## 2Fe-2S ferredoxin-type domain-containing protein (CELE_Y73F8A.27) in Caenorhabditis elegans

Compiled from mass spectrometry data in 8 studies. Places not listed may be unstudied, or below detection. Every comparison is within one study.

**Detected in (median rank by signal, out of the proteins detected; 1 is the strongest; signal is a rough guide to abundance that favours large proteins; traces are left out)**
* whole organism; rank 1700 of 4100 (2 studies, 1100 to 2300)
* intestine; rank 1500 of 2100 (1 study)
* whole body; rank 2300 of 5100 (3 studies, 2100 to 2300)
* whole animal; rank 3700 of 6000 (1 study)
* young adult; rank 3700 of 5400 (1 study)

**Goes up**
* daf-2(e1370) vs wild type, both at day 15 of adulthood — whole adult C. elegans worms — 2.4× (n=4)

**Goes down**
* day 15 vs day 1 of adulthood, wild type — whole adult C. elegans worms — 2.3× (n=4)

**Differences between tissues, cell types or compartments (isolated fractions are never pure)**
* gonad vs intestine, single-worm tissue — Caenorhabditis elegans — 2.9× lower (n=6)
* gonad vs intestine, tissue pooled from five worms — Caenorhabditis elegans — 5× lower (n=4)